Rhizobium favelukesii LPU83_0238 – Putative outer membrane lipoprotein

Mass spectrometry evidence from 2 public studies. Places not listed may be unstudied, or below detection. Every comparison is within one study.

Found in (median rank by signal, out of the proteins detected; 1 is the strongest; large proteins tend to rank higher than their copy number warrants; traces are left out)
- cultured cells	no. 7 of 3300 (1 study)

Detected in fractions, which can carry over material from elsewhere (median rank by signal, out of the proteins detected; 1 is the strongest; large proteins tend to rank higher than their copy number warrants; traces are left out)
- cultured cells, culture medium	no. 3 of 1000 (1 study)
- cultured cells, cytosol	no. 20 of 1800 (1 study)
- cultured cells, membranes	no. 580 of 2800 (1 study)